## ZNF415 Zinc finger protein 415 in Homo sapiens

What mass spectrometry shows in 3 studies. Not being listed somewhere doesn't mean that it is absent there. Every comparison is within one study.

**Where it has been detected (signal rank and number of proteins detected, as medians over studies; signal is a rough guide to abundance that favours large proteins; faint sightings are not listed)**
WI-38 cells | #1700 of 2500 (1 study)
LPS141 cells | #4100 of 6600 (1 study)
pericytes (Homo sapiens with Human immunodeficiency virus 1 with Severe acute respiratory syndrome coronavirus 2) | #4500 of 6500 (1 study)